Title: Extracellular serine carboxypeptidase (scp) in Neurospora crassa

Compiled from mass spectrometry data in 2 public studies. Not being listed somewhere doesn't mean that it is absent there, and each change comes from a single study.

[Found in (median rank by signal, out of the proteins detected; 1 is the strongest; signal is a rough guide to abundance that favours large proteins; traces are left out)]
  mycelium	no. 410 of 3600 (1 study)
  cultured cells	no. 620 of 3600 (1 study)
  conidia	no. 1400 of 3600 (1 study)